## Danio rerio zftraf1 (Zinc finger TRAF-type-containing protein 1)

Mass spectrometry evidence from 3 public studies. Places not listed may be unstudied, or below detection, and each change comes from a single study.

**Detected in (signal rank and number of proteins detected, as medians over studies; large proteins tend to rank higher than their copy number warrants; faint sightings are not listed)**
• embryo  #4900 of 7700 (1 study)
• larval trunk  #4700 of 6800 (1 study)

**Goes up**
• day 14 (stationary phase) vs day 8 (exponential phase) — zebrafish PAC2 embryonic cell line cultured cells — 1.7x (n=4)
• day 18 (early stationary phase) vs day 7 (mid-exponential phase) — zebrafish PAC2 embryonic cell line cultured cells — 1.9x (n=3)